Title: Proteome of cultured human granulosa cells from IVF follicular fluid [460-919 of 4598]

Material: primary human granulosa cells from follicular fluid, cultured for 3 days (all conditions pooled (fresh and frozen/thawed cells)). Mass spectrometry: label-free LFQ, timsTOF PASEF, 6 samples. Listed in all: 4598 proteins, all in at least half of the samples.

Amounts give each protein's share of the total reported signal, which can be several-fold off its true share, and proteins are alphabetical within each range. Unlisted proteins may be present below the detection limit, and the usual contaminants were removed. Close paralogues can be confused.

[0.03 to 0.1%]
  A0A1W2PNV4 Actin-related protein 2/3 complex subunit 1A
  ABCD3 ATP-binding cassette sub-family D member 3
  ACAA1 3-ketoacyl-CoA thiolase, peroxisomal
  ACAT2 Acetyl-CoA acetyltransferase, cytosolic
  ACO1 Cytoplasmic aconitate hydratase
  ACOX1 Peroxisomal acyl-coenzyme A oxidase 1
  ACSS1 Acetyl-coenzyme A synthetase 2-like, mitochondrial
  ACTBL2 Beta-actin-like protein 2
  ACTR2 Actin-related protein 2
  ADAR Double-stranded RNA-specific adenosine deaminase
  AGPS Alkyldihydroxyacetonephosphate synthase, peroxisomal
  AHCY Adenosylhomocysteinase
  AK1 Adenylate kinase isoenzyme 1
  AK3 GTP:AMP phosphotransferase AK3, mitochondrial
  ALDH7A1 Alpha-aminoadipic semialdehyde dehydrogenase
  AP1B1 AP-1 complex subunit beta-1
  ASPH Aspartyl/asparaginyl beta-hydroxylase
  ATP13A1 Endoplasmic reticulum transmembrane helix translocase
  BCAP31 B-cell receptor-associated protein 31
  COX5A Cytochrome c oxidase subunit 5A, mitochondrial
  CPT1A Carnitine O-palmitoyltransferase 1, liver isoform
  CPT2 Carnitine O-palmitoyltransferase 2, mitochondrial
  CRNN Cornulin
  CTNNB1 Catenin beta-1
  CYB5B Cytochrome b5 type B
  DARS1 Aspartate--tRNA ligase, cytoplasmic
  DCTN1 Dynactin subunit 1
  DCTN2 Dynactin subunit 2
  DDB1 DNA damage-binding protein 1
  DDX3X ATP-dependent RNA helicase DDX3X
  DHCR7 7-dehydrocholesterol reductase
  DHX15 ATP-dependent RNA helicase DHX15
  DLAT Dihydrolipoyllysine-residue acetyltransferase component of pyruvate dehydrogenase complex, mitochondrial
  DNM1L Dynamin-1-like protein
  DPP3 Dipeptidyl peptidase 3
  DYNC1I2 Cytoplasmic dynein 1 intermediate chain 2
  EIF3B Eukaryotic translation initiation factor 3 subunit B
  EIF3I Eukaryotic translation initiation factor 3 subunit I
  EIF3M Eukaryotic translation initiation factor 3 subunit M
  EIF5B Eukaryotic translation initiation factor 5B
  ENO2 Gamma-enolase
  EPB41L1 Band 4.1-like protein 1
  ERAP1 Endoplasmic reticulum aminopeptidase 1
  ERGIC1 Endoplasmic reticulum-Golgi intermediate compartment protein 1
  ERH Enhancer of rudimentary homolog
  ERP44 Endoplasmic reticulum resident protein 44
  ESD S-formylglutathione hydrolase
  ESYT1 Extended synaptotagmin-1
  ESYT2 Extended synaptotagmin-2
  FAF2 FAS-associated factor 2
  FKBP2 Peptidyl-prolyl cis-trans isomerase FKBP2
  FKBP4 Peptidyl-prolyl cis-trans isomerase FKBP4
  FRYL Protein furry homolog-like
  G3BP1 Ras GTPase-activating protein-binding protein 1
  GAA Lysosomal alpha-glucosidase
  GARS1 Glycine--tRNA ligase
  GBA1 Lysosomal acid glucosylceramidase
  GOT1 Aspartate aminotransferase, cytoplasmic
  GRHPR Glyoxylate reductase/hydroxypyruvate reductase
  GTF2I General transcription factor II-I
  HDHD3 Haloacid dehalogenase-like hydrolase domain-containing protein 3
  HEXB Beta-hexosaminidase subunit beta
  HINT1 Adenosine 5'-monophosphoramidase HINT1
  HK2 Hexokinase-2
  HMGB1/HMGB1P1 High mobility group protein B1
  HMGCS1 Hydroxymethylglutaryl-CoA synthase, cytoplasmic
  HNRNPDL Heterogeneous nuclear ribonucleoprotein D-like
  HP1BP3 Heterochromatin protein 1-binding protein 3
  HSD17B12 Very-long-chain 3-oxoacyl-CoA reductase
  HSPE1 10 kDa heat shock protein, mitochondrial
  HSPG2 Basement membrane-specific heparan sulfate proteoglycan core protein
  IMPDH2 Inosine-5'-monophosphate dehydrogenase 2
  ITGA2 Integrin alpha-2
  IVD Isovaleryl-CoA dehydrogenase, mitochondrial
  KHSRP Far upstream element-binding protein 2
  KIF5B Kinesin-1 heavy chain
  LETM1 Mitochondrial proton/calcium exchanger protein
  LRP1 Prolow-density lipoprotein receptor-related protein 1
  LRRFIP1 Leucine-rich repeat flightless-interacting protein 1
  LSS Lanosterol synthase
  MSMO1 Methylsterol monooxygenase 1
  MTHFD1L Monofunctional C1-tetrahydrofolate synthase, mitochondrial
  MYO1B Unconventional myosin-Ib
  NAP1L4 Nucleosome assembly protein 1-like 4
  NAPA Alpha-soluble NSF attachment protein
  NCLN BOS complex subunit NCLN
  NDUFA10 NADH dehydrogenase [ubiquinone] 1 alpha subcomplex subunit 10, mitochondrial
  NDUFS1 NADH-ubiquinone oxidoreductase 75 kDa subunit, mitochondrial
  NDUFS3 NADH dehydrogenase [ubiquinone] iron-sulfur protein 3, mitochondrial
  NIPSNAP1 Protein NipSnap homolog 1
  NPLOC4 Nuclear protein localization protein 4 homolog
  NUDC Nuclear migration protein nudC
  OXSR1 Serine/threonine-protein kinase OSR1
  PA2G4 Proliferation-associated protein 2G4
  PAPSS2 Bifunctional 3'-phosphoadenosine 5'-phosphosulfate synthase 2
  PC Pyruvate carboxylase, mitochondrial
  PCBP2 Poly(rC)-binding protein 2
  PDHA1 Pyruvate dehydrogenase E1 component subunit alpha, somatic form, mitochondrial
  PDHB Pyruvate dehydrogenase E1 component subunit beta, mitochondrial
  PRKCA Protein kinase C alpha type
  PRPF19 Pre-mRNA-processing factor 19
  PSMA5 Proteasome subunit alpha type-5
  PSMA6 Proteasome subunit alpha type-6
  PSMA7/PSMA8 Proteasome subunit alpha type-7
  PSMB4 Proteasome subunit beta type-4
  PSMC5 26S proteasome regulatory subunit 8
  PSMC6 26S proteasome regulatory subunit 10B
  PSMD11 26S proteasome non-ATPase regulatory subunit 11
  PSMD7 26S proteasome non-ATPase regulatory subunit 7
  PTGES3 Prostaglandin E synthase 3
  PYGB Glycogen phosphorylase, brain form
  QARS1 Glutamine--tRNA ligase
  RANBP2 E3 SUMO-protein ligase RanBP2
  RBBP4 Histone-binding protein RBBP4
  RBBP7 Histone-binding protein RBBP7
  REEP6 Receptor expression-enhancing protein 6
  RHOA Transforming protein RhoA
  RMDN2 Regulator of microtubule dynamics protein 2
  RPL10 Large ribosomal subunit protein uL16
  RPL15 Large ribosomal subunit protein eL15
  RPL23 Large ribosomal subunit protein uL14
  RPL4 Large ribosomal subunit protein uL4
  RPL7A Large ribosomal subunit protein eL8
  RPS12 Small ribosomal subunit protein eS12
  RPS18 Small ribosomal subunit protein uS13
  RPS5 Small ribosomal subunit protein uS7
  RTRAF RNA transcription, translation and transport factor protein
  RUVBL1 RuvB-like 1
  S100A16 Protein S100-A16
  S100A6 Protein S100-A6
  SAMHD1 Deoxynucleoside triphosphate triphosphohydrolase SAMHD1
  SARS1 Serine--tRNA ligase, cytoplasmic
  SCD Stearoyl-CoA desaturase
  SCFD1 Sec1 family domain-containing protein 1
  SEC13 Protein SEC13 homolog
  SEC22B Vesicle-trafficking protein SEC22b
  SEC63 Translocation protein SEC63 homolog
  SEPTIN2 Septin-2
  SEPTIN9 Septin-9
  SF3B3 Splicing factor 3B subunit 3
  SFXN3 Sideroflexin-3
  SLC25A6 ADP/ATP translocase 3
  SLC26A2 Sulfate transporter
  SLC3A2 Amino acid transporter heavy chain SLC3A2
  SORBS2 Sorbin and SH3 domain-containing protein 2
  SRP68 Signal recognition particle subunit SRP68
  TALDO1 Transaldolase
  TARDBP TAR DNA-binding protein 43
  TECR Very-long-chain enoyl-CoA reductase
  TMED2 Transmembrane emp24 domain-containing protein 2
  TMEM43 Transmembrane protein 43
  TNPO1 Transportin-1
  TOMM70 Mitochondrial import receptor subunit TOM70
  TP53BP1 TP53-binding protein 1
  TPM3 Tropomyosin alpha-3 chain
  TPR Nucleoprotein TPR
  TRAP1 Heat shock protein 75 kDa, mitochondrial
  TTLL12 Tubulin--tyrosine ligase-like protein 12
  TUBB8/TUBB8B Tubulin beta-8 chain
  TXN Thioredoxin
  TXNL1 Thioredoxin-like protein 1
  UFL1 E3 UFM1-protein ligase 1
  USP14 Ubiquitin carboxyl-terminal hydrolase 14
  USP9X Ubiquitin carboxyl-terminal hydrolase 9X
  VPS35 Vacuolar protein sorting-associated protein 35

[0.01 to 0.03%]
  ABCE1 ATP-binding cassette sub-family E member 1
  ABHD11 sn-1-specific diacylglycerol lipase ABHD11
  ACAT1 Acetyl-CoA acetyltransferase, mitochondrial
  ACBD3 Golgi resident protein GCP60
  ACOT2 Acyl-coenzyme A thioesterase 2, mitochondrial
  ACOT9 Acyl-coenzyme A thioesterase 9, mitochondrial
  ACSF2 Medium-chain acyl-CoA ligase ACSF2, mitochondrial
  ACSL3 Fatty acid CoA ligase Acsl3
  ACTR1A Alpha-centractin
  AFG3L2 Mitochondrial inner membrane m-AAA protease component AFG3L2
  AGK Acylglycerol kinase, mitochondrial
  AHSA1 Activator of 90 kDa heat shock protein ATPase homolog 1
  AK4 Adenylate kinase 4, mitochondrial
  AKR1A1 Aldo-keto reductase family 1 member A1
  ALCAM CD166 antigen
  ALDH1B1 Aldehyde dehydrogenase X, mitochondrial
  ALYREF THO complex subunit 4
  ANP32A Acidic leucine-rich nuclear phosphoprotein 32 family member A
  AP2A2 AP-2 complex subunit alpha-2
  ARCN1 Coatomer subunit delta
  ARHGDIA Rho GDP-dissociation inhibitor 1
  ARL6IP1 ADP-ribosylation factor-like protein 6-interacting protein 1
  ARL8B/ARL8A ADP-ribosylation factor-like protein 8B
  ARPC1B Actin-related protein 2/3 complex subunit 1B
  ARPC2 Actin-related protein 2/3 complex subunit 2
  ASAH1 Acid ceramidase
  ATP5F1C ATP synthase F(1) complex subunit gamma, mitochondrial
  ATP6V0D1 V-type proton ATPase subunit d 1
  BCAT1 Branched-chain-amino-acid aminotransferase, cytosolic
  BCKDHA 2-oxoisovalerate dehydrogenase subunit alpha, mitochondrial
  BCL2L13 Bcl-2-like protein 13
  BIN1 Myc box-dependent-interacting protein 1
  BPNT2 Golgi-resident adenosine 3',5'-bisphosphate 3'-phosphatase
  BUB3 Mitotic checkpoint protein BUB3
  C2CD2 C2 domain-containing protein 2
  CALM3/CALM2/CALM1 Calmodulin-3
  CAPNS1 Calpain small subunit 1
  CAPZB F-actin-capping protein subunit beta
  CBR1 Carbonyl reductase [NADPH] 1
  CBX3 Chromobox protein homolog 3
  CCAR2 Cell cycle and apoptosis regulator protein 2
  CCDC47 PAT complex subunit CCDC47
  CD99 CD99 antigen
  CDC37 Hsp90 co-chaperone Cdc37
  CDC42 Cell division control protein 42 homolog
  CDH2 Cadherin-2
  CHID1 Chitinase domain-containing protein 1
  CIRBP Cold-inducible RNA-binding protein
  CKAP5 Cytoskeleton-associated protein 5
  CLPB Mitochondrial disaggregase
  COLGALT1 Procollagen galactosyltransferase 1
  COX4I1 Cytochrome c oxidase subunit 4 isoform 1, mitochondrial
  CPOX Oxygen-dependent coproporphyrinogen-III oxidase, mitochondrial
  CRYZ Quinone oxidoreductase
  CSE1L Exportin-2
  CTSC Dipeptidyl peptidase 1
  CUL4B Cullin-4B
  DBI Acyl-CoA-binding protein
  DBN1 Drebrin
  DBNL Drebrin-like protein
  DHTKD1 2-oxoadipate dehydrogenase complex component E1
  DKC1 H/ACA ribonucleoprotein complex subunit DKC1
  DLST Dihydrolipoyllysine-residue succinyltransferase component of 2-oxoglutarate dehydrogenase complex, mitochondrial
  DNAJA1 DnaJ homolog subfamily A member 1
  DNAJA2 DnaJ homolog subfamily A member 2
  DNAJB11 DnaJ homolog subfamily B member 11
  DNAJC1 DnaJ homolog subfamily C member 1
  DNAJC3 DnaJ homolog subfamily C member 3
  DNM2 Dynamin-2
  DYNLL1 Dynein light chain 1, cytoplasmic
  ECI2 Enoyl-CoA delta isomerase 2
  ECPAS Proteasome adapter and scaffold protein ECM29
  EHD1 EH domain-containing protein 1
  EIF2S1 Eukaryotic translation initiation factor 2 subunit 1
  EIF2S3/EIF2S3B Eukaryotic translation initiation factor 2 subunit 3
  EIF3C/EIF3CL Eukaryotic translation initiation factor 3 subunit C
  EIF3E Eukaryotic translation initiation factor 3 subunit E
  EIF3F Eukaryotic translation initiation factor 3 subunit F
  EIF4B Eukaryotic translation initiation factor 4B
  EIF6 Eukaryotic translation initiation factor 6
  ELAVL1 ELAV-like protein 1
  EMC1 ER membrane protein complex subunit 1
  ERLIN2 Erlin-2
  ETFB Electron transfer flavoprotein subunit beta
  FAM120A Constitutive coactivator of PPAR-gamma-like protein 1
  FAM162A Protein FAM162A
  FARSB Phenylalanine--tRNA ligase beta subunit
  FBL rRNA 2'-O-methyltransferase fibrillarin
  FHL2 Four and a half LIM domains protein 2
  FKBP11 Peptidyl-prolyl cis-trans isomerase FKBP11
  FKBP3 Peptidyl-prolyl cis-trans isomerase FKBP3
  FKBP5 Peptidyl-prolyl cis-trans isomerase FKBP5
  FKBP9 Peptidyl-prolyl cis-trans isomerase FKBP9
  FLII Protein flightless-1 homolog
  FLOT1 Flotillin-1
  FTH1 Ferritin heavy chain
  FUBP1 Far upstream element-binding protein 1
  G3BP2 Ras GTPase-activating protein-binding protein 2
  GALNT1 Polypeptide N-acetylgalactosaminyltransferase 1
  GART Trifunctional purine biosynthetic protein adenosine-3
  GCLC Glutamate--cysteine ligase catalytic subunit
  GDI1 Rab GDP dissociation inhibitor alpha
  GLG1 Golgi apparatus protein 1
  GMPS GMP synthase [glutamine-hydrolyzing]
  GNAI2 Guanine nucleotide-binding protein G(i) subunit alpha-2
  GNB2 Guanine nucleotide-binding protein G(I)/G(S)/G(T) subunit beta-2
  GNG12 Guanine nucleotide-binding protein G(I)/G(S)/G(O) subunit gamma-12
  GOLGA2 Golgin subfamily A member 2
  GPD2 Glycerol-3-phosphate dehydrogenase, mitochondrial
  GRSF1 G-rich sequence factor 1
  GSS Glutathione synthetase
  GSTA4 Glutathione S-transferase A4
  H1-2/H1-3 Histone H1.2
  H2AZ2/H2AZ1 Histone H2A.V
  H3-7 Histone H3-7
  HARS1 Histidine--tRNA ligase, cytoplasmic
  HDGF Hepatoma-derived growth factor
  HDHD5 Haloacid dehalogenase-like hydrolase domain-containing 5
  HEXA Beta-hexosaminidase subunit alpha
  HIBADH 3-hydroxyisobutyrate dehydrogenase, mitochondrial
  HIBCH 3-hydroxyisobutyryl-CoA hydrolase, mitochondrial
  HINT2 Adenosine 5'-monophosphoramidase HINT2
  HLA-C HLA class I histocompatibility antigen, C alpha chain
  HNRNPD Heterogeneous nuclear ribonucleoprotein D0
  HNRNPH2 Heterogeneous nuclear ribonucleoprotein H2
  HNRNPH3 Heterogeneous nuclear ribonucleoprotein H3
  HS2ST1 Heparan sulfate 2-O-sulfotransferase 1
  HSD17B1 17-beta-hydroxysteroid dehydrogenase type 1
  IDH2 Isocitrate dehydrogenase [NADP], mitochondrial
  IDH3A Isocitrate dehydrogenase [NAD] subunit alpha, mitochondrial
  IDH3B Isocitrate dehydrogenase [NAD] subunit beta, mitochondrial
  IDI1 Isopentenyl-diphosphate Delta-isomerase 1
  IGF2R Cation-independent mannose-6-phosphate receptor
  IGFBP7 Insulin-like growth factor-binding protein 7
  ILVBL 2-hydroxyacyl-CoA lyase 2
  IPO7 Importin-7
  KDELR2 ER lumen protein-retaining receptor 2
  LAMP2 Lysosome-associated membrane glycoprotein 2
  LDLR Low-density lipoprotein receptor
  LRPAP1 Alpha-2-macroglobulin receptor-associated protein
  LRRC47 Leucine-rich repeat-containing protein 47
  MAP1A Microtubule-associated protein 1A
  MAP1B Microtubule-associated protein 1B
  MAPK1 Mitogen-activated protein kinase 1
  MAPRE1 Microtubule-associated protein RP/EB family member 1
  MBOAT7 Membrane-bound acylglycerophosphatidylinositol O-acyltransferase MBOAT7
  MCCC2 Methylcrotonoyl-CoA carboxylase beta chain, mitochondrial
  MCFD2 Multiple coagulation factor deficiency protein 2
  METAP2 Methionine aminopeptidase 2
  MGST1 Microsomal glutathione S-transferase 1
  MGST3 Glutathione S-transferase 3, mitochondrial
  MIA3 Transport and Golgi organization protein 1 homolog
  MIF Macrophage migration inhibitory factor
  MRPL12 Large ribosomal subunit protein bL12m
  MT-CO2 Cytochrome c oxidase subunit 2
  MTHFD1 C-1-tetrahydrofolate synthase, cytoplasmic
  MTPN Myotrophin
  MYO1C Unconventional myosin-Ic
  MYO6 Unconventional myosin-VI
  MYOF Myoferlin
  NANS N-acetylneuraminate-9-phosphate synthase
  NARS1 Asparagine--tRNA ligase, cytoplasmic
  NBAS NBAS subunit of NRZ tethering complex
  NDRG2 Protein NDRG2
  NOP56 Nucleolar protein 56
  NOP58 Nucleolar protein 58
  NPC1 NPC intracellular cholesterol transporter 1
  NSF Vesicle-fusing ATPase
  NSFL1C NSFL1 cofactor p47
  NUP155 Nuclear pore complex protein Nup155
  NUP93 Nuclear pore complex protein Nup93
  OAT Ornithine aminotransferase, mitochondrial
  OPA1 Dynamin-like GTPase OPA1, mitochondrial
  OTUB1 Ubiquitin thioesterase OTUB1
  P3H1 Prolyl 3-hydroxylase 1
  PAFAH1B2 Platelet-activating factor acetylhydrolase IB subunit alpha2
  PAK2 Serine/threonine-protein kinase PAK 2
  PARK7 Parkinson disease protein 7
  PARP1 Poly [ADP-ribose] polymerase 1
  PARVA Alpha-parvin
  PDIA5 Protein disulfide-isomerase A5
  PDXDC1 Pyridoxal-dependent decarboxylase domain-containing protein 1
  PDXK Pyridoxal kinase
  PEPD Xaa-Pro dipeptidase
  PFAS Phosphoribosylformylglycinamidine synthase
  PFKL ATP-dependent 6-phosphofructokinase, liver type
  PGLS 6-phosphogluconolactonase
  PGM2 Phosphopentomutase
  PGM3 Phosphoacetylglucosamine mutase
  PGRMC2 Membrane-associated progesterone receptor component 2
  PHGDH D-3-phosphoglycerate dehydrogenase
  PICALM Phosphatidylinositol-binding clathrin assembly protein
  PIGS GPI-anchor transamidase component PIGS
  PLBD2 Putative phospholipase B-like 2
  PMPCB Mitochondrial-processing peptidase subunit beta
  PRCP Lysosomal Pro-X carboxypeptidase
  PREP Prolyl endopeptidase
  PRKAR2A cAMP-dependent protein kinase type II-alpha regulatory subunit
  PRKAR2B cAMP-dependent protein kinase type II-beta regulatory subunit
  PRMT1 Protein arginine N-methyltransferase 1
  PSAP Prosaposin
  PSMA1 Proteasome subunit alpha type-1
  PSMA4 Proteasome subunit alpha type-4
  PSMB1 Proteasome subunit beta type-1
  PSMB2 Proteasome subunit beta type-2
  PSMD3 26S proteasome non-ATPase regulatory subunit 3
  PSPC1 Paraspeckle component 1
  PTBP3 Polypyrimidine tract-binding protein 3
  PTGES2 Prostaglandin E synthase 2
  PXN Paxillin
  RAB10 Ras-related protein Rab-10
  RAB18 Ras-related protein Rab-18
  RAB5C Ras-related protein Rab-5C
  RAD23B UV excision repair protein RAD23 homolog B
  RAN GTP-binding nuclear protein Ran
  RAP1GDS1 Rap1 GTPase-GDP dissociation stimulator 1
  RBM3 RNA-binding protein 3
  RCN2 Reticulocalbin-2
  RDH11 Retinol dehydrogenase 11
  RPL11 Large ribosomal subunit protein uL5
  RPL14 Large ribosomal subunit protein eL14
  RPL18 Large ribosomal subunit protein eL18
  RPL19 Large ribosomal subunit protein eL19
  RPL22 Large ribosomal subunit protein eL22
  RPL23A Large ribosomal subunit protein uL23
  RPS10 Small ribosomal subunit protein eS10
  RPS15 Small ribosomal subunit protein uS19
  RPS20 Small ribosomal subunit protein uS10
  S100A13 Protein S100-A13
  SACM1L Phosphatidylinositol-3-phosphatase SAC1
  SAR1A Small COPII coat GTPase SAR1A
  SAR1B Small COPII coat GTPase SAR1B
  SEC24C Protein transport protein Sec24C
  SEL1L Protein sel-1 homolog 1
  SEPTIN7 Septin-7
  SERPINB6 Serpin B6
  SF3A1 Splicing factor 3A subunit 1
  SF3A3 Splicing factor 3A subunit 3
  SF3B2 Splicing factor 3B subunit 2
  SF3B4 Splicing factor 3B subunit 4
  SFXN1 Sideroflexin-1
  SH3BGRL3 SH3 domain-binding glutamic acid-rich-like protein 3
  SKP1 S-phase kinase-associated protein 1
  SLC47A1 Multidrug and toxin extrusion protein 1
  SMS Spermine synthase
  SNRPD1 Small nuclear ribonucleoprotein Sm D1
  SPARC SPARC
  SRP14 Signal recognition particle 14 kDa protein
  SRP54 Signal recognition particle subunit SRP54
  SRPRB Signal recognition particle receptor subunit beta
  SRRM2 Serine/arginine repetitive matrix protein 2
  SRRT Serrate RNA effector molecule homolog
  SRSF1 Serine/arginine-rich splicing factor 1
  SRSF7 Serine/arginine-rich splicing factor 7
  SSBP1 Single-stranded DNA-binding protein, mitochondrial
  ST13/ST13P4/ST13P5 Hsc70-interacting protein
  STAT3 Signal transducer and activator of transcription 3
  STOM Stomatin
  STRAP Serine-threonine kinase receptor-associated protein
  STT3A Dolichyl-diphosphooligosaccharide--protein glycosyltransferase subunit STT3A
  STXBP2 Syntaxin-binding protein 2
  SUCLG1 Succinate--CoA ligase [ADP/GDP-forming] subunit alpha, mitochondrial
  SUMF2 Inactive C-alpha-formylglycine-generating enzyme 2
  SURF4 Surfeit locus protein 4
  SYNPO Synaptopodin
  THRAP3 Thyroid hormone receptor-associated protein 3
  TM9SF3 Transmembrane 9 superfamily member 3
  TM9SF4 Transmembrane 9 superfamily member 4
  TMOD3 Tropomodulin-3
  TMPO Lamina-associated polypeptide 2, isoform alpha
  TMX1 Thioredoxin-related transmembrane protein 1
  TNC Tenascin
  TOMM22 Mitochondrial import receptor subunit TOM22 homolog
  TOMM40 Mitochondrial import receptor subunit TOM40 homolog
  TOP1 DNA topoisomerase 1
  TOR1AIP1 Torsin-1A-interacting protein 1
  TOR1AIP2 Torsin-1A-interacting protein 2
  TPD52L2 Tumor protein D54
  TPT1 Translationally-controlled tumor protein
  TRA2B Transformer-2 protein homolog beta
  TUBB3 Tubulin beta-3 chain
  TUBB6 Tubulin beta-6 chain
  U2AF2 Splicing factor U2AF 65 kDa subunit
  UBA6 Ubiquitin-like modifier-activating enzyme 6
  UBE2N Ubiquitin-conjugating enzyme E2 N
  UCHL3 Ubiquitin carboxyl-terminal hydrolase isozyme L3
  UPF1 Regulator of nonsense transcripts 1
  USP7 Ubiquitin carboxyl-terminal hydrolase 7
  UTRN Utrophin
  VAPB Vesicle-associated membrane protein-associated protein B/C
  WARS1 Tryptophan--tRNA ligase, cytoplasmic
  XPNPEP1 Xaa-Pro aminopeptidase 1
  YBX3 Y-box-binding protein 3
  ZC3HAV1 Zinc finger CCCH-type antiviral protein 1
  ZMPSTE24 CAAX prenyl protease 1 homolog